**Escherichia coli yhhA Uncharacterized protein YhhA [P0ADX7]**

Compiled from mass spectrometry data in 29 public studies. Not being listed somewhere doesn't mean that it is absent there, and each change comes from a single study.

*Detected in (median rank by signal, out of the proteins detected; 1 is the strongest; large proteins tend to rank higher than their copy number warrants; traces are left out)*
cultured cells (Escherichia coli with Escherichia phage hildybeyeler) | no. 550 of 2400 (1 study)
cultured cells (Escherichia coli with Eggerthella lenta) | no. 610 of 1300 (1 study)
cultured cells | no. 970 of 2000 (21 studies, middle half 550 to 1200)
biofilm | no. 1300 of 2200 (2 studies, 910 to 1700)

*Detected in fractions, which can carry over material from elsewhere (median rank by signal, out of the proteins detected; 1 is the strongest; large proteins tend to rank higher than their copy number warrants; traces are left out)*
cultured cells, membranes | no. 330 of 1300 (1 study)

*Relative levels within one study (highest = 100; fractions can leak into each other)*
fractions of cultured cells: Tris/SDS-soluble fraction 100, Tris-soluble fraction 12, Tris/Triton X-100-soluble fraction 7

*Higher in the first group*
editing-deficient IleRS vs wild-type IleRS, both with clpB deletion and valine added, in Escherichia coli K-12 cells: 1.7× (n=4)
editing-deficient IleRS vs wild-type IleRS, both with clpB deletion and norvaline added, in Escherichia coli K-12 cells: 3.1× (n=4)
valine added vs no addition, editing-deficient IleRS with clpB deletion, in Escherichia coli K-12 cells: 2× (n=4)
norvaline added vs no addition, editing-deficient IleRS with clpB deletion, in Escherichia coli K-12 cells: 2.6× (n=4); this study has 2 more such comparisons
tolC ybjP double deletion vs wild type, stationary phase, in Escherichia coli BW25113 cells grown in Mueller Hinton broth, stationary phase: 2.1× (n=3)
Resc4 expression vs natural metC expression, in soluble fraction of E. coli delta metC cells grown in minimal medium to stationary phase: 1.5× (n=3)
tsp deletion vs wild type, in Escherichia coli K-12 MG1655 cells in late stationary phase LB culture: 1.6× (n=3)

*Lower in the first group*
aerobic vs anaerobic growth, wild type, in Escherichia coli K-12 MG1655 cells grown in MOPS glucose minimal medium: 3.6× (n=3)
relA spoT double mutant vs wild type, in Escherichia coli MG1655 cultures grown to mid-log phase: 4.3× (n=3)
hfq deletion vs wild type, in Escherichia coli K-12 MG1655 cells grown in Gutnick minimal medium and nitrogen-starved for 24 h: 2.5× (n=3)
tusA deletion vs wild type, in Escherichia coli BW25113 cells grown anaerobically in LB with nitrate: 1.9× (n=3)
K4M* strain vs K4e parental strain, during mevalonate production, in engineered formatotrophic Escherichia coli K4 strains carrying the mevalonate pathway plasmid: 1.6× (n=4)
evolved K4Me1 vs K4e parental strain, during mevalonate production, in engineered formatotrophic Escherichia coli K4 strains carrying the mevalonate pathway plasmid: 2.5× (n=4)

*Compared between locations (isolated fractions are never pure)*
Tris/SDS-soluble fraction vs Tris-soluble fraction, in Escherichia coli K-12 MG1655 cells grown in LB to early stationary phase: 7.3× higher (n=3)